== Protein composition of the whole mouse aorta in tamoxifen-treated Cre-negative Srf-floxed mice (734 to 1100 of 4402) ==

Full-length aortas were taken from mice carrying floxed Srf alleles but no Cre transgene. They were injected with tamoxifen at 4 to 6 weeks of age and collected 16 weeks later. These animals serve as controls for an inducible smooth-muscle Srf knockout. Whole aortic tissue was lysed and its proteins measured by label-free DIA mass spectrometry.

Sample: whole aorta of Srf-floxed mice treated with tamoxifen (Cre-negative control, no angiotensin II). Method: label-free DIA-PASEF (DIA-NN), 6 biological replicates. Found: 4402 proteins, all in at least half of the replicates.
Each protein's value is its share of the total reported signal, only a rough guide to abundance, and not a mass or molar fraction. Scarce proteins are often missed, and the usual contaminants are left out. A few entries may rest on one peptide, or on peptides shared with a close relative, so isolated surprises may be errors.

734. 4-aminobutyrate aminotransferase, mitochondrial (Abat) | 200 ppm
735. CDGSH iron-sulfur domain-containing protein 1 (Cisd1) | 200 ppm
736. Calpain-1 catalytic subunit (Capn1) | 200 ppm
737. Rho-associated protein kinase 1 (Rock1) | 200 ppm
738. Carboxylic ester hydrolase (Ces2g) | 200 ppm
739. Protein disulfide-isomerase TMX3 (Tmx3) | 200 ppm
740. ATP synthase F(0) complex subunit j, mitochondrial (Atp5mj) | 200 ppm
741. Signal peptidase complex catalytic subunit SEC11A (Sec11a) | 200 ppm
742. Large ribosomal subunit protein uL4 (Rpl4) | 200 ppm
743. Acylphosphatase-1 (Acyp1) | 200 ppm
744. von Willebrand factor (Vwf) | 200 ppm
745. Microfibrillar-associated protein 5 (Mfap5) | 200 ppm
746. Band 4.1-like protein 2 (Epb41l2) | 200 ppm
747. Rho GTPase-activating protein 1 (Arhgap1) | 200 ppm
748. Tricarboxylate transport protein, mitochondrial (Slc25a1) | 200 ppm
749. Striatin-3 (Strn3) | 200 ppm
750. UDP-glucose:glycoprotein glucosyltransferase 1 (Uggt1) | 200 ppm
751. Beta-sarcoglycan (Sgcb) | 200 ppm
752. Signal peptidase complex subunit 2 (Spcs2) | 200 ppm
753. Phosphatidylinositol-binding clathrin assembly protein (Picalm) | 200 ppm
754. Succinate dehydrogenase [ubiquinone] iron-sulfur subunit, mitochondrial (Sdhb) | 200 ppm
755. Macrophage migration inhibitory factor (Mif) | 200 ppm
756. Cytochrome b-c1 complex subunit 9 (Uqcr10) | 200 ppm
757. Ribosome-binding protein 1 (Rrbp1) | 200 ppm
758. Alpha-crystallin B chain (Cryab) | 190 ppm
759. Cytochrome c oxidase subunit 6B1 (Cox6b1) | 190 ppm
760. Lamin-B1 (Lmnb1) | 190 ppm
761. Syntenin-1 (Sdcbp) | 190 ppm
762. Serine hydrolase RBBP9 (Rbbp9) | 190 ppm
763. Platelet-activating factor acetylhydrolase IB subunit beta (Pafah1b1) | 190 ppm
764. LIM and senescent cell antigen-like-containing domain protein 1 (Lims1) | 190 ppm
765. Proteasome activator complex subunit 1 (Psme1) | 190 ppm
766. Thrombospondin-1 (Thbs1) | 190 ppm
767. Fibulin-1 (Fbln1) | 190 ppm
768. Serine protease inhibitor A3K (Serpina3k) | 190 ppm
769. 6-phosphogluconolactonase (Pgls) | 190 ppm
770. Large ribosomal subunit protein uL30 (Rpl7) | 190 ppm
771. KN motif and ankyrin repeat domain-containing protein 2 (Kank2) | 190 ppm
772. Alpha-N-acetylglucosaminidase (Naglu) | 190 ppm
773. Epsilon-sarcoglycan (Sgce) | 190 ppm
774. NudC domain-containing protein 3 (Nudcd3) | 190 ppm
775. Beta-2-microglobulin (B2m) | 190 ppm
776. Small nuclear ribonucleoprotein-associated protein B (Snrpb/Snrpn) | 190 ppm
777. RNA-binding protein 39 (Rbm39) | 190 ppm
778. Transcriptional regulator protein Pur-beta (Purb) | 190 ppm
779. Rho-related GTP-binding protein RhoC (Rhoc) | 190 ppm
780. Isoform of P47226, Testin (Tes) | 190 ppm
781. Large ribosomal subunit protein eL27 (Rpl27) | 190 ppm
782. Surfeit locus protein 4 (Surf4) | 190 ppm
783. Catechol O-methyltransferase (Comt) | 190 ppm
784. N-acetylated-alpha-linked acidic dipeptidase 2 (Naalad2) | 180 ppm
785. Prenylcysteine oxidase 1 (Pcyox1) | 180 ppm
786. Glutathione S-transferase theta-1 (Gstt1) | 180 ppm
787. Small ribosomal subunit protein uS11 (Rps14) | 180 ppm
788. CCN family member 2 (Ccn2) | 180 ppm
789. Protein transport protein Sec31A (Sec31a) | 180 ppm
790. Protein transport protein Sec61 subunit beta (Sec61b) | 180 ppm
791. Isoform of P53026, 60S ribosomal protein L10a (Rpl10a) | 180 ppm
792. ADP-ribosylation factor 6 (Arf6) | 180 ppm
793. Sorting nexin-5 (Snx5) | 180 ppm
794. Spliceosome RNA helicase Ddx39b (Ddx39b) | 180 ppm
795. Ran-specific GTPase-activating protein (Ranbp1) | 180 ppm
796. Protein canopy homolog 4 (Cnpy4) | 180 ppm
797. Heat shock protein beta-6 (Hspb6) | 180 ppm
798. Inositol 1,4,5-trisphosphate-gated calcium channel ITPR1 (Itpr1) | 180 ppm
799. Cytochrome b-c1 complex subunit 8 (Uqcrq) | 180 ppm
800. ATP-citrate synthase (Acly) | 180 ppm
801. Serine/threonine-protein kinase PAK 2 (Pak2) | 180 ppm
802. Coagulation factor XIII A chain (F13a1) | 180 ppm
803. Caveolin-2 (Cav2) | 180 ppm
804. Protein disulfide-isomerase A4 (Pdia4) | 180 ppm
805. ADP-ribosylation factor-like protein 3 (Arl3) | 180 ppm
806. Large ribosomal subunit protein uL5 (Rpl11) | 180 ppm
807. Branched-chain-amino-acid aminotransferase, mitochondrial (Bcat2) | 180 ppm
808. Protein canopy homolog 2 (Cnpy2) | 180 ppm
809. Src substrate cortactin (Cttn) | 180 ppm
810. Apoptosis-inducing factor 1, mitochondrial (Aifm1) | 180 ppm
811. Dolichyl-diphosphooligosaccharide--protein glycosyltransferase subunit 2 (Rpn2) | 180 ppm
812. Ras-related protein Rab-18 (Rab18) | 180 ppm
813. Delta-1-pyrroline-5-carboxylate synthase (Aldh18a1) | 180 ppm
814. NADPH--cytochrome P450 reductase (Por) | 180 ppm
815. Ubiquitin-like protein NEDD8 (Nedd8) | 180 ppm
816. Kinesin-1 heavy chain (Kif5b) | 180 ppm
817. Microtubule-actin cross-linking factor 1, isoforms 1/2/3/4 (Macf1) | 180 ppm
818. Fatty acid synthase (Fasn) | 180 ppm
819. Interleukin enhancer-binding factor 3 (Ilf3) | 180 ppm
820. Protein kinase C delta type (Prkcd) | 180 ppm
821. Small ribosomal subunit protein eS19 (Rps19) | 180 ppm
822. Proliferation-associated protein 2G4 (Pa2g4) | 170 ppm
823. Myotonin-protein kinase (Dmpk) | 170 ppm
824. Extended synaptotagmin-2 (Esyt2) | 170 ppm
825. Spectrin beta chain, erythrocytic (Sptb) | 170 ppm
826. cAMP-dependent protein kinase catalytic subunit beta (Prkacb) | 170 ppm
827. NADH dehydrogenase [ubiquinone] 1 alpha subcomplex subunit 2 (Ndufa2) | 170 ppm
828. Eukaryotic peptide chain release factor GTP-binding subunit ERF3A (Gspt1) | 170 ppm
829. [F-actin]-monooxygenase MICAL1 (Mical1) | 170 ppm
830. Endophilin-B2 (Sh3glb2) | 170 ppm
831. Propionyl-CoA carboxylase beta chain, mitochondrial (Pccb) | 170 ppm
832. Pyridoxal kinase (Pdxk) | 170 ppm
833. Protein SEC13 homolog (Sec13) | 170 ppm
834. Fatty acid-binding protein, heart (Fabp3) | 170 ppm
835. Glypican-6 (Gpc6) | 170 ppm
836. Phytanoyl-CoA dioxygenase domain-containing protein 1 (Phyhd1) | 170 ppm
837. Plexin domain-containing protein 2 (Plxdc2) | 170 ppm
838. Histidine--tRNA ligase, cytoplasmic (Hars1) | 170 ppm
839. 26S proteasome non-ATPase regulatory subunit 3 (Psmd3) | 170 ppm
840. Amine oxidase [flavin-containing] B (Maob) | 170 ppm
841. Protein unc-45 homolog A (Unc45a) | 170 ppm
842. T-complex protein 1 subunit theta (Cct8) | 170 ppm
843. Guanine nucleotide-binding protein subunit alpha-11 (Gna11) | 170 ppm
844. Palladin (Palld) | 170 ppm
845. Small ribosomal subunit protein eS25 (Rps25) | 170 ppm
846. Phosphomannomutase 2 (Pmm2) | 170 ppm
847. 26S proteasome regulatory subunit 6A (Psmc3) | 170 ppm
848. Myosin light chain 1/3, skeletal muscle isoform (Myl1) | 170 ppm
849. 1-phosphatidylinositol 4,5-bisphosphate phosphodiesterase (Plcb4) | 170 ppm
850. Isoform of Q63ZW6, Collagen, type IV, alpha 5 (Col4a5) | 170 ppm
851. Dolichyl-diphosphooligosaccharide--protein glycosyltransferase subunit DAD1 (Dad1) | 170 ppm
852. Sorting nexin-2 (Snx2) | 170 ppm
853. Cytochrome b5 type B (Cyb5b) | 170 ppm
854. Cathepsin Z (Ctsz) | 170 ppm
855. 1,5-anhydro-D-fructose reductase (Akr1e2) | 170 ppm
856. ATP-dependent RNA helicase A (Dhx9) | 170 ppm
857. Lysyl oxidase homolog 3 (Loxl3) | 170 ppm
858. Glutaredoxin-1 (Glrx) | 170 ppm
859. Histone H1.5 (H1-5) | 170 ppm
860. Glypican-4 (Gpc4) | 170 ppm
861. Short/branched chain specific acyl-CoA dehydrogenase, mitochondrial (Acadsb) | 170 ppm
862. Vesicular integral-membrane protein VIP36 (Lman2) | 170 ppm
863. Carboxylesterase 1D (Ces1d) | 170 ppm
864. Echinoderm microtubule-associated protein-like 1 (Eml1) | 170 ppm
865. Heterogeneous nuclear ribonucleoprotein A3 (Hnrnpa3) | 170 ppm
866. Glyoxylate reductase/hydroxypyruvate reductase (Grhpr) | 170 ppm
867. Poly(rC)-binding protein 1 (Pcbp1) | 170 ppm
868. Sorting and assembly machinery component 50 homolog (Samm50) | 170 ppm
869. NADH dehydrogenase [ubiquinone] 1 beta subcomplex subunit 7 (Ndufb7) | 160 ppm
870. Microtubule-associated protein 4 (Map4) | 160 ppm
871. Serine/threonine-protein phosphatase 2A activator (Ptpa) | 160 ppm
872. Carnitine O-palmitoyltransferase 1, liver isoform (Cpt1a) | 160 ppm
873. ATP-dependent (S)-NAD(P)H-hydrate dehydratase (Naxd) | 160 ppm
874. GTP:AMP phosphotransferase AK3, mitochondrial (Ak3) | 160 ppm
875. Cytoskeleton-associated protein 4 (Ckap4) | 160 ppm
876. Dual specificity mitogen-activated protein kinase kinase 4 (Map2k4) | 160 ppm
877. Platelet endothelial cell adhesion molecule (Pecam1) | 160 ppm
878. Flavin-containing monooxygenase 5 (Fmo5) | 160 ppm
879. Protein NDRG1 (Ndrg1) | 160 ppm
880. Voltage-gated monoatomic cation channel TMEM109 (Tmem109) | 160 ppm
881. Flotillin-1 (Flot1) | 160 ppm
882. Inorganic pyrophosphatase (Ppa1) | 160 ppm
883. Regulator of nonsense transcripts 1 (Upf1) | 160 ppm
884. Acidic leucine-rich nuclear phosphoprotein 32 family member A (Anp32a) | 160 ppm
885. NADH dehydrogenase [ubiquinone] iron-sulfur protein 6, mitochondrial (Ndufs6) | 160 ppm
886. Small ribosomal subunit protein uS19 (Rps15) | 160 ppm
887. Carbonic anhydrase 3 (Ca3) | 160 ppm
888. Splicing factor, proline- and glutamine-rich (Sfpq) | 160 ppm
889. Large ribosomal subunit protein eL24 (Rpl24) | 160 ppm
890. Aspartyl aminopeptidase (Dnpep) | 160 ppm
891. Long-chain-fatty-acid--CoA ligase 1 (Acsl1) | 160 ppm
892. Endoplasmic reticulum resident protein 44 (Erp44) | 160 ppm
893. CD9 antigen (Cd9) | 160 ppm
894. Large ribosomal subunit protein uL18 (Rpl5) | 160 ppm
895. Beta-adrenergic receptor kinase 1 (Grk2) | 160 ppm
896. Pyruvate carboxylase, mitochondrial (Pc) | 160 ppm
897. Transmembrane protein 33 (Tmem33) | 160 ppm
898. Glutathione S-transferase omega-1 (Gsto1) | 160 ppm
899. Actin-related protein 2/3 complex subunit 5-like protein (Arpc5l) | 160 ppm
900. Low molecular weight phosphotyrosine protein phosphatase (Acp1) | 160 ppm
901. Heat shock protein 105 kDa (Hsph1) | 160 ppm
902. Vacuolar protein sorting-associated protein 26A (Vps26a) | 160 ppm
903. Leucyl-cystinyl aminopeptidase (Lnpep) | 160 ppm
904. Fumarate hydratase, mitochondrial (Fh) | 160 ppm
905. Ubiquitin-conjugating enzyme E2 variant 2 (Ube2v2) | 160 ppm
906. Procollagen C-endopeptidase enhancer 1 (Pcolce) | 150 ppm
907. Nicotinamide phosphoribosyltransferase (Nampt) | 150 ppm
908. Serine/arginine-rich splicing factor 2 (Srsf2) | 150 ppm
909. Vigilin (Hdlbp) | 150 ppm
910. SUMO-activating enzyme subunit 1 (Sae1) | 150 ppm
911. Perilipin-3 (Plin3) | 150 ppm
912. Beta-1-syntrophin (Sntb1) | 150 ppm
913. Latent-transforming growth factor beta-binding protein 1 (Ltbp1) | 150 ppm
914. Serine protease HTRA3 (Htra3) | 150 ppm
915. Lambda-crystallin homolog (Cryl1) | 150 ppm
916. Elongation factor 1-beta (Eef1b) | 150 ppm
917. Agrin (Agrn) | 150 ppm
918. Thioredoxin domain-containing protein 12 (Txndc12) | 150 ppm
919. Titin (Ttn) | 150 ppm
920. Large ribosomal subunit protein uL2 (Rpl8) | 150 ppm
921. Adenylate cyclase type 5 (Adcy5) | 150 ppm
922. Profilin-2 (Pfn2) | 150 ppm
923. Elongation factor Tu, mitochondrial (Tufm) | 150 ppm
924. Hepatocyte growth factor-regulated tyrosine kinase substrate (Hgs) | 150 ppm
925. Large ribosomal subunit protein eL22 (Rpl22) | 150 ppm
926. Peptidyl-prolyl cis-trans isomerase FKBP7 (Fkbp7) | 150 ppm
927. Amino acid transporter heavy chain SLC3A2 (Slc3a2) | 150 ppm
928. Alpha-1-antitrypsin 1-5 (Serpina1e) | 150 ppm
929. Leucine-rich repeat flightless-interacting protein 1 (Lrrfip1) | 150 ppm
930. Vacuolar protein sorting-associated protein 4B (Vps4b) | 150 ppm
931. Glucosidase 2 subunit beta (Prkcsh) | 150 ppm
932. Reticulocalbin-1 (Rcn1) | 150 ppm
933. Cytochrome b-c1 complex subunit 7 (Uqcrb) | 150 ppm
934. Integrin alpha-1 (Itga1) | 150 ppm
935. 26S proteasome regulatory subunit 4 (Psmc1) | 150 ppm
936. Protein EFR3 homolog A (Efr3a) | 150 ppm
937. Thyroid receptor-interacting protein 6 (Trip6) | 150 ppm
938. Glutathione S-transferase Mu 5 (Gstm5) | 150 ppm
939. Vacuolar protein sorting-associated protein 35 (Vps35) | 150 ppm
940. Coatomer subunit beta (Copb1) | 150 ppm
941. Biliverdin reductase A (Blvra) | 150 ppm
942. Translationally-controlled tumor protein (Tpt1) | 150 ppm
943. Programmed cell death protein 6 (Pdcd6) | 150 ppm
944. Coatomer subunit beta' (Copb2) | 150 ppm
945. PEST proteolytic signal-containing nuclear protein (Pcnp) | 150 ppm
946. Pyridoxal phosphate homeostasis protein (Plpbp) | 150 ppm
947. Nuclear transport factor 2 (Nutf2) | 150 ppm
948. Protein phosphatase inhibitor 2 (Ppp1r2) | 150 ppm
949. Large ribosomal subunit protein eL14 (Rpl14) | 150 ppm
950. Small ribosomal subunit protein eS27 (Rps27) | 150 ppm
951. Malectin (Mlec) | 150 ppm
952. Thymosin beta-10 (Tmsb10) | 150 ppm
953. Short-chain specific acyl-CoA dehydrogenase, mitochondrial (Acads) | 150 ppm
954. Serine--tRNA ligase, cytoplasmic (Sars1) | 150 ppm
955. Isoform of Q8BK30, NADH dehydrogenase [ubiquinone] flavoprotein 3, mitochondrial (Ndufv3) | 150 ppm
956. Cleavage stimulation factor subunit 3 (Cstf3) | 150 ppm
957. Retinol dehydrogenase 11 (Rdh11) | 150 ppm
958. Chromodomain-helicase-DNA-binding protein 4 (Chd4) | 140 ppm
959. Thioredoxin-like protein 1 (Txnl1) | 140 ppm
960. ARF GTPase-activating protein GIT2 (Git2) | 140 ppm
961. Cdc42-interacting protein 4 (Trip10) | 140 ppm
962. 28 kDa heat- and acid-stable phosphoprotein (Pdap1) | 140 ppm
963. Mitochondrial Rho GTPase 1 (Rhot1) | 140 ppm
964. Carnitine O-palmitoyltransferase 2, mitochondrial (Cpt2) | 140 ppm
965. Leucine-rich repeat-containing protein 59 (Lrrc59) | 140 ppm
966. Large ribosomal subunit protein eL20 (Rpl18a) | 140 ppm
967. Hyaluronan synthase 1 (Has1) | 140 ppm
968. NADH dehydrogenase [ubiquinone] 1 alpha subcomplex subunit 13 (Ndufa13) | 140 ppm
969. Cytoplasmic FMR1-interacting protein 1 (Cyfip1) | 140 ppm
970. ADP-ribosylation factor-like protein 8B (Arl8b) | 140 ppm
971. 1,4-alpha-glucan-branching enzyme (Gbe1) | 140 ppm
972. Nuclear factor 1 B-type (Nfib) | 140 ppm
973. Amyloid-beta precursor protein (App) | 140 ppm
974. Radixin (Rdx) | 140 ppm
975. NADH dehydrogenase [ubiquinone] flavoprotein 2, mitochondrial (Ndufv2) | 140 ppm
976. Plastin-1 (Pls1) | 140 ppm
977. Queuosine 5'-phosphate N-glycosylase/hydrolase (QNG1) | 140 ppm
978. Small ribosomal subunit protein uS13 (Rps18) | 140 ppm
979. Acyl-coenzyme A thioesterase 11 (Acot11) | 140 ppm
980. MICOS complex subunit Mic19 (Chchd3) | 140 ppm
981. Heterogeneous nuclear ribonucleoprotein A1 (Hnrnpa1) | 140 ppm
982. 26S proteasome non-ATPase regulatory subunit 8 (Psmd8) | 140 ppm
983. Adipocyte plasma membrane-associated protein (Apmap) | 140 ppm
984. BAG family molecular chaperone regulator 3 (Bag3) | 140 ppm
985. UMP-CMP kinase (Cmpk1) | 140 ppm
986. Guanine nucleotide-binding protein G(q) subunit alpha (Gnaq) | 140 ppm
987. Large ribosomal subunit protein uL22 (Rpl17) | 140 ppm
988. Methylcrotonoyl-CoA carboxylase beta chain, mitochondrial (Mccc2) | 140 ppm
989. Complement component receptor 1-like protein (Cr1l) | 140 ppm
990. Adapter molecule crk (Crk) | 140 ppm
991. Sterol carrier protein 2 (Scp2) | 140 ppm
992. Phospholipid hydroperoxide glutathione peroxidase GPX4 (Gpx4) | 140 ppm
993. UDP-N-acetylhexosamine pyrophosphorylase-like protein 1 (Uap1l1) | 140 ppm
994. Ubiquitin-like protein ISG15 (Isg15) | 140 ppm
995. Flotillin-2 (Flot2) | 140 ppm
996. RNA-binding protein 25 (Rbm25) | 140 ppm
997. Proteasome subunit alpha type-7 (Psma7) | 140 ppm
998. Plastin-2 (Lcp1) | 140 ppm
999. DNA damage-binding protein 1 (Ddb1) | 140 ppm
1000. Amine oxidase [flavin-containing] A (Maoa) | 140 ppm
1001. Ras-related protein Rab-5C (Rab5c) | 140 ppm
1002. Chemokine subfamily B Cys-X-Cys (Ppbp) | 140 ppm
1003. Heterochromatin protein 1-binding protein 3 (Hp1bp3) | 140 ppm
1004. 14-3-3 protein eta (Ywhah) | 140 ppm
1005. Septin-5 (Septin5) | 140 ppm
1006. Inter alpha-trypsin inhibitor, heavy chain 4 (Itih4) | 140 ppm
1007. Inositol 1,4,5-triphosphate receptor associated 1 (Irag1) | 140 ppm
1008. Chromobox protein homolog 3 (Cbx3) | 140 ppm
1009. C-type lectin domain family 11 member A (Clec11a) | 130 ppm
1010. Phosphoglycerate mutase 1 (Pgam1) | 130 ppm
1011. Ubiquitin-like FUBI-ribosomal protein eS30 fusion protein (Fau) | 130 ppm
1012. Alpha-2-antiplasmin (Serpinf2) | 130 ppm
1013. PHD finger-like domain-containing protein 5A (Phf5a) | 130 ppm
1014. PRA1 family protein 2 (Praf2) | 130 ppm
1015. Mitochondrial adenyl nucleotide antiporter SLC25A24 (Slc25a24) | 130 ppm
1016. Unconventional myosin-Ie (Myo1e) | 130 ppm
1017. Eukaryotic initiation factor 4A-II (Eif4a2) | 130 ppm
1018. NADH dehydrogenase [ubiquinone] 1 alpha subcomplex subunit 5 (Ndufa5) | 130 ppm
1019. 26S proteasome non-ATPase regulatory subunit 7 (Psmd7) | 130 ppm
1020. Elongin-B (Elob) | 130 ppm
1021. Large ribosomal subunit protein eL32 (Rpl32) | 130 ppm
1022. ATP synthase F(0) complex subunit k, mitochondrial (Atp5mk) | 130 ppm
1023. Protein S100-A13 (S100a13) | 130 ppm
1024. C-1-tetrahydrofolate synthase, cytoplasmic (Mthfd1) | 130 ppm
1025. 14-3-3 protein beta/alpha (Ywhab) | 130 ppm
1026. UDP-glucose 6-dehydrogenase (Ugdh) | 130 ppm
1027. Peptidyl-prolyl cis-trans isomerase FKBP9 (Fkbp9) | 130 ppm
1028. Translin-associated protein X (Tsnax) | 130 ppm
1029. Ubiquitin carboxyl-terminal hydrolase 21 (Usp21) | 130 ppm
1030. Latexin (Lxn) | 130 ppm
1031. Guanylate cyclase soluble subunit beta-1 (Gucy1b1) | 130 ppm
1032. Bcl-2-associated transcription factor 1 (Bclaf1) | 130 ppm
1033. Heterogeneous nuclear ribonucleoprotein M (Hnrnpm) | 130 ppm
1034. Ubiquitin-fold modifier-conjugating enzyme 1 (Ufc1) | 130 ppm
1035. Eukaryotic translation initiation factor 3 subunit A (Eif3a) | 130 ppm
1036. 26S proteasome non-ATPase regulatory subunit 4 (Psmd4) | 130 ppm
1037. Glial fibrillary acidic protein (Gfap) | 130 ppm
1038. 3-hydroxyisobutyryl-CoA hydrolase, mitochondrial (Hibch) | 130 ppm
1039. Secreted frizzled-related protein 1 (Sfrp1) | 130 ppm
1040. Muscleblind-like protein 1 (Mbnl1) | 130 ppm
1041. Supervillin (Svil) | 130 ppm
1042. Glycine--tRNA ligase (Gars1) | 130 ppm
1043. Adenylosuccinate synthetase isozyme 2 (Adss2) | 130 ppm
1044. Alanyl-tRNA editing protein Aarsd1 (Aarsd1) | 130 ppm
1045. Eukaryotic translation initiation factor 3 subunit I (Eif3i) | 130 ppm
1046. Cyclin-dependent kinase 5 (Cdk5) | 130 ppm
1047. Junctophilin-2 (Jph2) | 130 ppm
1048. Synemin (Synm) | 130 ppm
1049. Electrogenic aspartate/glutamate antiporter SLC25A12, mitochondrial (Slc25a12) | 130 ppm
1050. Bifunctional glutamate/proline--tRNA ligase (Eprs1) | 130 ppm
1051. Eukaryotic translation initiation factor 4E (Eif4e) | 130 ppm
1052. Cullin-5 (Cul5) | 130 ppm
1053. Na(+)/H(+) exchange regulatory cofactor NHE-RF2 (Nherf2) | 130 ppm
1054. Beta-hexosaminidase subunit beta (Hexb) | 130 ppm
1055. Rabankyrin-5 (Ankfy1) | 130 ppm
1056. Peptidyl-prolyl cis-trans isomerase FKBP4 (Fkbp4) | 130 ppm
1057. Carbonyl reductase [NADPH] 3 (Cbr3) | 130 ppm
1058. Ubiquitin-conjugating enzyme E2 L3 (Ube2l3) | 130 ppm
1059. Dynactin subunit 1 (Dctn1) | 130 ppm
1060. Basigin (Bsg) | 130 ppm
1061. P2X purinoceptor 1 (P2rx1) | 130 ppm
1062. Mitochondrial amidoxime reducing component 2 (Mtarc2) | 130 ppm
1063. Membrane-associated progesterone receptor component 2 (Pgrmc2) | 130 ppm
1064. Liprin-beta-1 (Ppfibp1) | 130 ppm
1065. Serine/arginine-rich splicing factor 7 (Srsf7) | 130 ppm
1066. Tubulin beta-6 chain (Tubb6) | 130 ppm
1067. Hypoxia up-regulated protein 1 (Hyou1) | 130 ppm
1068. Cytochrome c oxidase subunit 2 (Mtco2) | 130 ppm
1069. Riboflavin kinase (Rfk) | 130 ppm
1070. Metalloreductase STEAP3 (Steap3) | 120 ppm
1071. Acyl-protein thioesterase 1 (Lypla1) | 120 ppm
1072. Xaa-Pro aminopeptidase 1 (Xpnpep1) | 120 ppm
1073. S-methyl-5'-thioadenosine phosphorylase (Mtap) | 120 ppm
1074. Immunoglobulin heavy constant mu (Ighm) | 120 ppm
1075. EH domain-binding protein 1-like protein 1 (Ehbp1l1) | 120 ppm
1076. Fibroleukin (Fgl2) | 120 ppm
1077. Non-POU domain-containing octamer-binding protein (Nono) | 120 ppm
1078. DnaJ homolog subfamily B member 4 (Dnajb4) | 120 ppm
1079. MICOS complex subunit Mic27 (Apool) | 120 ppm
1080. Small nuclear ribonucleoprotein Sm D1 (Snrpd1) | 120 ppm
1081. Sec24-related gene family, member D (S. cerevisiae) (Sec24d) | 120 ppm
1082. GTPase KRas (Kras) | 120 ppm
1083. Protocadherin 7 (Pcdh7) | 120 ppm
1084. CCN family member 3 (Ccn3) | 120 ppm
1085. GDP-fucose protein O-fucosyltransferase 1 (Pofut1) | 120 ppm
1086. DCC-interacting protein 13-alpha (Appl1) | 120 ppm
1087. Histone deacetylase 1 (Hdac1) | 120 ppm
1088. Sorting nexin-9 (Snx9) | 120 ppm
1089. Clathrin light chain A (Clta) | 120 ppm
1090. Microtubule-associated protein 6 (Map6) | 120 ppm
1091. Isoform of D3Z3N4, Heterogeneous nuclear ribonucleoprotein H3 (Hnrnph3) | 120 ppm
1092. Isoform of Q0VBF8, Protein stum homolog (Stum) | 120 ppm
1093. Cold shock domain-containing protein E1 (Csde1) | 120 ppm
1094. Cytochrome c oxidase subunit 1 (Mtco1) | 120 ppm
1095. Peptidyl-prolyl cis-trans isomerase D (Ppid) | 120 ppm
1096. NEDD8-activating enzyme E1 catalytic subunit (Uba3) | 120 ppm
1097. Alpha-aminoadipic semialdehyde dehydrogenase (Aldh7a1) | 120 ppm
1098. Large ribosomal subunit protein uL16 (Rpl10) | 120 ppm
1099. Guanine nucleotide-binding protein G(i) subunit alpha-1 (Gnai1) | 120 ppm
1100. Monoglyceride lipase (Mgll) | 120 ppm